# Presequence protease, mitochondrial (NCU11027), Neurospora crassa [V5IP54]

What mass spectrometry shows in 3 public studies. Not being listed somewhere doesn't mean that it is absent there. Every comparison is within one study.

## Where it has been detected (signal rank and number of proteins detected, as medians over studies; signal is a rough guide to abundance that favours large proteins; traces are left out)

* mycelium	#330 of 3600 (1 study)
* conidia	#490 of 3600 (1 study)
* cultured cells	#770 of 3200 (2 studies, 580 to 970)